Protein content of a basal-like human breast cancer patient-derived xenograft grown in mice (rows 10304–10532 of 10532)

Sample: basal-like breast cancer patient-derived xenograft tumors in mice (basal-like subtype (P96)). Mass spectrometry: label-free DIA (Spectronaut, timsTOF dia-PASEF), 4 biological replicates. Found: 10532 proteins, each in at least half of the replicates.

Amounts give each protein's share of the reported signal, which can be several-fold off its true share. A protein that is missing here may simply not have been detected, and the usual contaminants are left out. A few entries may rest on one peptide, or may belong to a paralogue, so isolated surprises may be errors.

Rank	Gene name	Name	Matched species	Abundance (ppm)	Found in
10304	Pip5k1b	Phosphatidylinositol 4-phosphate 5-kinase type-1 beta	Mus musculus	0.28	2/4
10305	Ttbk1	Tau-tubulin kinase 1	Mus musculus	0.28	2/4
10306	Usp28	Ubiquitin carboxyl-terminal hydrolase 28	Mus musculus	0.28	4/4
10307	Smc1b	Structural maintenance of chromosomes protein 1B	Mus musculus	0.28	2/4
10308	Ascc3	Activating signal cointegrator 1 complex subunit 3	Mus musculus	0.28	4/4
10309	Arid1a	AT-rich interactive domain-containing protein 1A	Mus musculus	0.28	3/4
10310	Hspa12a	Heat shock 70 kDa protein 12A	Mus musculus	0.28	4/4
10311	Sntb1	Beta-1-syntrophin	Mus musculus	0.27	2/4
10312	Agap3	Arf-GAP with GTPase, ANK repeat and PH domain-containing protein 3	Mus musculus	0.27	4/4
10313	Riox2	Ribosomal oxygenase 2	Mus musculus	0.27	2/4
10314	USP37	Ubiquitin carboxyl-terminal hydrolase 37	Homo sapiens	0.27	2/4
10315	Gucy1a1	Guanylate cyclase soluble subunit alpha-1	Mus musculus	0.27	3/4
10316	CASP8AP2	CASP8-associated protein 2	Homo sapiens	0.27	4/4
10317	ZNF22	Zinc finger protein 22	Homo sapiens	0.27	4/4
10318	CADPS2	Calcium-dependent secretion activator 2	Homo sapiens	0.27	2/4
10319	Etv3	ETS translocation variant 3	Mus musculus	0.27	3/4
10320	Nr2c2ap	Nuclear receptor 2C2-associated protein	Mus musculus	0.26	2/4
10321	Six4	Homeobox protein SIX4	Mus musculus	0.26	2/4
10322	Ttc19	Tetratricopeptide repeat protein 19, mitochondrial	Mus musculus	0.26	3/4
10323	Morc3	MORC family CW-type zinc finger protein 3	Mus musculus	0.26	2/4
10324	SLC25A14	Brain mitochondrial carrier protein 1	Homo sapiens	0.26	4/4
10325	CCDC141	Coiled-coil domain-containing protein 141	Homo sapiens	0.26	4/4
10326	LAMA2	Laminin subunit alpha-2	Homo sapiens	0.26	2/4
10327	Ubr1	E3 ubiquitin-protein ligase UBR1	Mus musculus	0.26	4/4
10328	MKRN3	E3 ubiquitin-protein ligase makorin-3	Homo sapiens	0.26	4/4
10329	SALL1	Sal-like protein 1	Homo sapiens	0.26	2/4
10330	Afap1	Actin filament-associated protein 1	Mus musculus	0.26	4/4
10331	Gatd3	Glutamine amidotransferase-like class 1 domain-containing protein 3, mitochondrial	Mus musculus	0.25	4/4
10332	NAV2	Neuron navigator 2	Homo sapiens	0.25	4/4
10333	Ddx20	Probable ATP-dependent RNA helicase DDX20	Mus musculus	0.25	4/4
10334	DNAJB9	DnaJ homolog subfamily B member 9	Homo sapiens	0.25	3/4
10335	MINDY2	Ubiquitin carboxyl-terminal hydrolase MINDY-2	Homo sapiens	0.25	4/4
10336	Prrc2b	Protein PRRC2B	Mus musculus	0.24	3/4
10337	Med11	Mediator of RNA polymerase II transcription subunit 11	Mus musculus	0.24	3/4
10338	Tigar	Fructose-2,6-bisphosphatase TIGAR	Mus musculus	0.24	2/4
10339	Sike1	Suppressor of IKBKE 1	Mus musculus	0.24	4/4
10340	MYH6	Myosin-6	Homo sapiens	0.24	2/4
10341	CBLC	E3 ubiquitin-protein ligase CBL-C	Homo sapiens	0.24	2/4
10342	Usp18	Ubl carboxyl-terminal hydrolase 18	Mus musculus	0.24	2/4
10343	KIF3C	Kinesin-like protein KIF3C	Homo sapiens	0.24	4/4
10344	Adat3	Probable inactive tRNA-specific adenosine deaminase-like protein 3	Mus musculus	0.23	3/4
10345	Tjap1	Tight junction-associated protein 1	Mus musculus	0.23	2/4
10346	ESR1	Estrogen receptor	Homo sapiens	0.23	2/4
10347	CKAP2L	Cytoskeleton-associated protein 2-like	Homo sapiens	0.23	4/4
10348	Ints2	Integrator complex subunit 2	Mus musculus	0.23	2/4
10349	Jade3	Protein Jade-3	Mus musculus	0.23	3/4
10350	Smc6	Structural maintenance of chromosomes protein 6	Mus musculus	0.23	3/4
10351	Kif1b	Kinesin-like protein KIF1B	Mus musculus	0.23	2/4
10352	Thoc2	THO complex subunit 2	Mus musculus	0.23	3/4
10353	Clip2	CAP-Gly domain-containing linker protein 2	Mus musculus	0.23	3/4
10354	Ankmy2	Ankyrin repeat and MYND domain-containing protein 2	Mus musculus	0.23	4/4
10355	Smarce1	SWI/SNF-related matrix-associated actin-dependent regulator of chromatin subfamily E member 1	Mus musculus	0.23	4/4
10356	Denr	Density-regulated protein	Mus musculus	0.22	4/4
10357	CROT	Peroxisomal carnitine O-octanoyltransferase	Homo sapiens	0.22	2/4
10358	Afg2a	ATPase family gene 2 protein homolog A	Mus musculus	0.22	2/4
10359	Aida	Axin interactor, dorsalization-associated protein	Mus musculus	0.22	2/4
10360	Tubgcp2	Gamma-tubulin complex component 2	Mus musculus	0.22	2/4
10361	Wdr7	WD repeat-containing protein 7	Mus musculus	0.22	2/4
10362	Ddx59	Probable ATP-dependent RNA helicase DDX59	Mus musculus	0.22	3/4
10363	Golim4	Golgi integral membrane protein 4	Mus musculus	0.22	2/4
10364	Abitram	Protein Abitram	Mus musculus	0.22	3/4
10365	Copg2	Coatomer subunit gamma-2	Mus musculus	0.21	2/4
10366	SYDE2	Rho GTPase-activating protein SYDE2	Homo sapiens	0.21	2/4
10367	Slain2	SLAIN motif-containing protein 2	Mus musculus	0.21	2/4
10368	Abraxas2	BRISC complex subunit Abraxas 2	Mus musculus	0.21	4/4
10369	Tbc1d17	TBC1 domain family member 17	Mus musculus	0.21	4/4
10370	Q80WR5	UPF0688 protein C1orf174 homolog	Mus musculus	0.21	2/4
10371	Fmo1	Flavin-containing monooxygenase 1	Mus musculus	0.21	4/4
10372	Wdr75	WD repeat-containing protein 75	Mus musculus	0.21	2/4
10373	ST3GAL4	CMP-N-acetylneuraminate-beta-galactosamide-alpha-2,3-sialyltransferase 4	Homo sapiens	0.21	4/4
10374	FAT2	Protocadherin Fat 2	Homo sapiens	0.21	4/4
10375	MYO15A	Unconventional myosin-XV	Homo sapiens	0.21	2/4
10376	NIPA1	Magnesium transporter NIPA1	Homo sapiens	0.21	3/4
10377	Hexim1	Protein HEXIM1	Mus musculus	0.21	2/4
10378	Zfpl1	Zinc finger protein-like 1	Mus musculus	0.21	3/4
10379	CDK10	Cyclin-dependent kinase 10	Homo sapiens	0.21	3/4
10380	Med23	Mediator of RNA polymerase II transcription subunit 23	Mus musculus	0.2	3/4
10381	Tfrc	Transferrin receptor protein 1	Mus musculus	0.2	4/4
10382	Znf330	Zinc finger protein 330	Mus musculus	0.2	4/4
10383	Qrich1	Transcriptional regulator QRICH1	Mus musculus	0.2	3/4
10384	IFI27	Interferon alpha-inducible protein 27, mitochondrial	Homo sapiens	0.2	2/4
10385	PIK3IP1	Phosphoinositide-3-kinase-interacting protein 1	Homo sapiens	0.2	3/4
10386	H2-Ab1	H-2 class II histocompatibility antigen, A-Q beta chain	Mus musculus	0.2	4/4
10387	Gatad2b	Transcriptional repressor p66-beta	Mus musculus	0.2	3/4
10388	ATP1A2	Sodium/potassium-transporting ATPase subunit alpha-2	Homo sapiens	0.2	3/4
10389	Lrrc25	Leucine-rich repeat-containing protein 25	Mus musculus	0.2	4/4
10390	Imp3	U3 small nucleolar ribonucleoprotein protein IMP3	Mus musculus	0.2	2/4
10391	Yju2	Splicing factor YJU2	Mus musculus	0.19	2/4
10392	Rab8a	Ras-related protein Rab-8A	Mus musculus	0.19	4/4
10393	Sepsecs	O-phosphoseryl-tRNA(Sec) selenium transferase	Mus musculus	0.19	4/4
10394	Acsf3	Malonate--CoA ligase ACSF3, mitochondrial	Mus musculus	0.19	3/4
10395	Tcf12	Transcription factor 12	Mus musculus	0.19	4/4
10396	Asap1	Arf-GAP with SH3 domain, ANK repeat and PH domain-containing protein 1	Mus musculus	0.19	2/4
10397	Urm1	Ubiquitin-related modifier 1	Mus musculus	0.19	3/4
10398	CDKL1	Cyclin-dependent kinase-like 1	Homo sapiens	0.19	2/4
10399	Map6	Microtubule-associated protein 6	Mus musculus	0.19	4/4
10400	Rnf20	E3 ubiquitin-protein ligase BRE1A	Mus musculus	0.19	3/4
10401	Hip1r	Huntingtin-interacting protein 1-related protein	Mus musculus	0.18	4/4
10402	Eml3	Echinoderm microtubule-associated protein-like 3	Mus musculus	0.18	2/4
10403	Ltbp3	Latent-transforming growth factor beta-binding protein 3	Mus musculus	0.18	3/4
10404	Aicda	Single-stranded DNA cytosine deaminase	Mus musculus	0.18	4/4
10405	TGM7	Protein-glutamine gamma-glutamyltransferase Z	Homo sapiens	0.18	2/4
10406	Ccp110	Centriolar coiled-coil protein of 110 kDa	Mus musculus	0.18	2/4
10407	Mrps10	Small ribosomal subunit protein uS10m	Mus musculus	0.18	3/4
10408	Tsc1	Hamartin	Mus musculus	0.18	2/4
10409	Rnf115	E3 ubiquitin-protein ligase RNF115	Mus musculus	0.18	4/4
10410	Col6a5	Collagen alpha-5(VI) chain	Mus musculus	0.17	3/4
10411	KLHDC8B	Kelch domain-containing protein 8B	Homo sapiens	0.17	3/4
10412	Sbf1	Myotubularin-related protein 5	Mus musculus	0.17	3/4
10413	Synpo2l	Synaptopodin 2-like protein	Mus musculus	0.17	3/4
10414	SLC19A2	Thiamine transporter 1	Homo sapiens	0.17	2/4
10415	Osbpl8	Oxysterol-binding protein-related protein 8	Mus musculus	0.17	2/4
10416	Uck1	Uridine-cytidine kinase 1	Mus musculus	0.17	4/4
10417	ATMIN	ATM interactor	Homo sapiens	0.17	4/4
10418	Mark1	Serine/threonine-protein kinase MARK1	Mus musculus	0.17	2/4
10419	Ccdc186	Coiled-coil domain-containing protein 186	Mus musculus	0.17	2/4
10420	Wars2	Tryptophan--tRNA ligase, mitochondrial	Mus musculus	0.16	2/4
10421	Sdr16c5	Epidermal retinol dehydrogenase 2	Mus musculus	0.16	2/4
10422	Mepce	7SK snRNA methylphosphate capping enzyme	Mus musculus	0.16	4/4
10423	FXYD6P3	Putative FXYD domain-containing ion transport regulator 8	Homo sapiens	0.16	3/4
10424	Trabd	TraB domain-containing protein	Mus musculus	0.16	3/4
10425	Gopc	Golgi-associated PDZ and coiled-coil motif-containing protein	Mus musculus	0.16	2/4
10426	Retsat	All-trans-retinol 13,14-reductase	Mus musculus	0.16	2/4
10427	Cops7b	COP9 signalosome complex subunit 7b	Mus musculus	0.16	2/4
10428	CENATAC	Centrosomal AT-AC splicing factor	Homo sapiens	0.16	3/4
10429	Hopx	Homeodomain-only protein	Mus musculus	0.16	4/4
10430	SMPDL3A	Cyclic GMP-AMP phosphodiesterase SMPDL3A	Homo sapiens	0.16	4/4
10431	Yy1	Transcriptional repressor protein YY1	Mus musculus	0.15	4/4
10432	Coq9	Ubiquinone biosynthesis protein COQ9, mitochondrial	Mus musculus	0.15	4/4
10433	KLHL42	Kelch-like protein 42	Homo sapiens	0.15	3/4
10434	TSPAN7	Tetraspanin-7	Homo sapiens	0.15	3/4
10435	Rab3d	Ras-related protein Rab-3D	Mus musculus	0.15	4/4
10436	Aip	AH receptor-interacting protein	Mus musculus	0.15	4/4
10437	Gask1b	Golgi-associated kinase 1B	Mus musculus	0.15	2/4
10438	Prmt3	Protein arginine N-methyltransferase 3	Mus musculus	0.15	4/4
10439	Vipas39	Spermatogenesis-defective protein 39 homolog	Mus musculus	0.15	4/4
10440	Cops9	COP9 signalosome complex subunit 9	Mus musculus	0.15	3/4
10441	Sbspon	Somatomedin-B and thrombospondin type-1 domain-containing protein	Mus musculus	0.14	4/4
10442	Naa30	N-alpha-acetyltransferase 30	Mus musculus	0.14	2/4
10443	Trim16	Tripartite motif-containing protein 16	Mus musculus	0.14	2/4
10444	OGG1	N-glycosylase/DNA lyase	Homo sapiens	0.14	2/4
10445	INO80B	INO80 complex subunit B	Homo sapiens	0.14	3/4
10446	Tmem30a	Cell cycle control protein 50A	Mus musculus	0.14	2/4
10447	ZNF562	Zinc finger protein 562	Homo sapiens	0.14	3/4
10448	Osbpl5	Oxysterol-binding protein-related protein 5	Mus musculus	0.13	2/4
10449	Atp2a3	Sarcoplasmic/endoplasmic reticulum calcium ATPase 3	Mus musculus	0.13	3/4
10450	Slc6a19	Sodium-dependent neutral amino acid transporter B(0)AT1	Mus musculus	0.13	2/4
10451	Clca3a1	Calcium-activated chloride channel regulator 3A-1	Mus musculus	0.13	4/4
10452	Cbx2	Chromobox protein homolog 2	Mus musculus	0.13	3/4
10453	ARHGEF26	Rho guanine nucleotide exchange factor 26	Homo sapiens	0.13	3/4
10454	ANKRD40	Ankyrin repeat domain-containing protein 40	Homo sapiens	0.13	3/4
10455	Hmbs	Porphobilinogen deaminase	Mus musculus	0.12	4/4
10456	Vps39	Vam6/Vps39-like protein	Mus musculus	0.12	2/4
10457	WT1	Wilms tumor protein	Homo sapiens	0.12	4/4
10458	REXO5	RNA exonuclease 5	Homo sapiens	0.12	4/4
10459	Fank1	Fibronectin type 3 and ankyrin repeat domains 1 protein	Mus musculus	0.12	2/4
10460	Clec10a	C-type lectin domain family 10 member A	Mus musculus	0.12	2/4
10461	Clta	Clathrin light chain A	Mus musculus	0.11	4/4
10462	Ptprs	Receptor-type tyrosine-protein phosphatase S	Mus musculus	0.11	2/4
10463	Smox	Spermine oxidase	Mus musculus	0.11	4/4
10464	Riok1	Serine/threonine-protein kinase RIO1	Mus musculus	0.11	2/4
10465	Gsk3b	Glycogen synthase kinase-3 beta	Mus musculus	0.11	3/4
10466	Wdr3	WD repeat-containing protein 3	Mus musculus	0.11	2/4
10467	Ndufs6	NADH dehydrogenase [ubiquinone] iron-sulfur protein 6, mitochondrial	Mus musculus	0.11	2/4
10468	Elf2	ETS-related transcription factor Elf-2	Mus musculus	0.11	3/4
10469	Lpin2	Phosphatidate phosphatase LPIN2	Mus musculus	0.11	2/4
10470	GAS2L3	GAS2-like protein 3	Homo sapiens	0.1	4/4
10471	Ap1s3	AP-1 complex subunit sigma-3	Mus musculus	0.1	3/4
10472	FCHSD1	F-BAR and double SH3 domains protein 1	Homo sapiens	0.1	4/4
10473	RAD18	E3 ubiquitin-protein ligase RAD18	Homo sapiens	0.1	2/4
10474	Slc33a1	Acetyl-coenzyme A transporter 1	Mus musculus	0.098	2/4
10475	Eif4ebp2	Eukaryotic translation initiation factor 4E-binding protein 2	Mus musculus	0.098	4/4
10476	Cpox	Oxygen-dependent coproporphyrinogen-III oxidase, mitochondrial	Mus musculus	0.098	2/4
10477	Mzt2	Mitotic-spindle organizing protein 2	Mus musculus	0.097	4/4
10478	Lrmda	Leucine-rich melanocyte differentiation-associated protein	Mus musculus	0.097	3/4
10479	Sh3glb2	Endophilin-B2	Mus musculus	0.096	4/4
10480	Pak1	Serine/threonine-protein kinase PAK 1	Mus musculus	0.093	2/4
10481	Trappc12	Trafficking protein particle complex subunit 12	Mus musculus	0.093	3/4
10482	Kctd12	BTB/POZ domain-containing protein KCTD12	Mus musculus	0.093	4/4
10483	Itch	E3 ubiquitin-protein ligase Itchy	Mus musculus	0.092	4/4
10484	B4GALNT2	Beta-1,4 N-acetylgalactosaminyltransferase 2	Homo sapiens	0.091	2/4
10485	Ddb1	DNA damage-binding protein 1	Mus musculus	0.089	4/4
10486	Txnl1	Thioredoxin-like protein 1	Mus musculus	0.088	4/4
10487	KLK5	Kallikrein-5	Homo sapiens	0.087	4/4
10488	SEMA4D	Semaphorin-4D	Homo sapiens	0.086	4/4
10489	Glycam1	Glycosylation-dependent cell adhesion molecule 1	Mus musculus	0.084	2/4
10490	Carnmt1	Carnosine N-methyltransferase	Mus musculus	0.08	2/4
10491	GBP4	Guanylate-binding protein 4	Homo sapiens	0.074	3/4
10492	Dock1	Dedicator of cytokinesis protein 1	Mus musculus	0.071	4/4
10493	Stk10	Serine/threonine-protein kinase 10	Mus musculus	0.07	3/4
10494	Nell2	Protein kinase C-binding protein NELL2	Mus musculus	0.07	4/4
10495	Wtap	Pre-mRNA-splicing regulator WTAP	Mus musculus	0.066	2/4
10496	Usp12	Ubiquitin carboxyl-terminal hydrolase 12	Mus musculus	0.065	2/4
10497	Rif1	Telomere-associated protein RIF1	Mus musculus	0.064	2/4
10498	TRPM7	Transient receptor potential cation channel subfamily M member 7	Homo sapiens	0.062	2/4
10499	Tom1l2	TOM1-like protein 2	Mus musculus	0.061	3/4
10500	Slc44a1	Choline transporter-like protein 1	Mus musculus	0.061	3/4
10501	Pou2f1	POU domain, class 2, transcription factor 1	Mus musculus	0.058	2/4
10502	Igfbp5	Insulin-like growth factor-binding protein 5	Mus musculus	0.056	3/4
10503	USP17L5/USP17L15/USP17L13/…	Ubiquitin carboxyl-terminal hydrolase 17-like protein 5	Homo sapiens	0.053	2/4
10504	Tfdp1	Transcription factor Dp-1	Mus musculus	0.053	4/4
10505	Dnph1	5-hydroxymethyl-dUMP N-hydrolase	Mus musculus	0.052	4/4
10506	Atf1	Cyclic AMP-dependent transcription factor ATF-1	Mus musculus	0.049	4/4
10507	Sphk2	Sphingosine kinase 2	Mus musculus	0.049	2/4
10508	Txndc12	Thioredoxin domain-containing protein 12	Mus musculus	0.048	2/4
10509	Adamts4	A disintegrin and metalloproteinase with thrombospondin motifs 4	Mus musculus	0.045	4/4
10510	Syne1	Nesprin-1	Mus musculus	0.042	3/4
10511	Tpk1	Thiamine pyrophosphokinase 1	Mus musculus	0.04	2/4
10512	Nelfe	Negative elongation factor E	Mus musculus	0.038	2/4
10513	Vps37a	Vacuolar protein sorting-associated protein 37A	Mus musculus	0.038	3/4
10514	Bloc1s6	Biogenesis of lysosome-related organelles complex 1 subunit 6	Mus musculus	0.038	2/4
10515	Psmg1	Proteasome assembly chaperone 1	Mus musculus	0.037	2/4
10516	Nrbp1	Nuclear receptor-binding protein	Mus musculus	0.034	2/4
10517	Ctif	CBP80/20-dependent translation initiation factor	Mus musculus	0.034	2/4
10518	Orc3	Origin recognition complex subunit 3	Mus musculus	0.03	3/4
10519	Cyc1	Cytochrome c1, heme protein, mitochondrial	Mus musculus	0.029	4/4
10520	ZNF791	Zinc finger protein 791	Homo sapiens	0.025	2/4
10521	Lsm14b	Protein LSM14 homolog B	Mus musculus	0.024	2/4
10522	Gldc	Glycine dehydrogenase (decarboxylating), mitochondrial	Mus musculus	0.019	3/4
10523	FAM227B	Protein FAM227B	Homo sapiens	0.018	2/4
10524	Tram1	Translocating chain-associated membrane protein 1	Mus musculus	0.017	2/4
10525	Trafd1	TRAF-type zinc finger domain-containing protein 1	Mus musculus	0.015	2/4
10526	Arhgap6	Rho GTPase-activating protein 6	Mus musculus	0.012	2/4
10527	Atp7a	Copper-transporting ATPase 1	Mus musculus	0.012	2/4
10528	LAMA3	Laminin subunit alpha-3	Homo sapiens	0.01	2/4
10529	TATDN2	3'-5' RNA nuclease TATDN2	Homo sapiens	0.0091	2/4
10530	Fxr2	RNA-binding protein FXR2	Mus musculus	0.0082	2/4
10531	Nynrin	Protein NYNRIN	Mus musculus	0.008	2/4
10532	Znf568	Zinc finger protein 568	Mus musculus	0.0072	2/4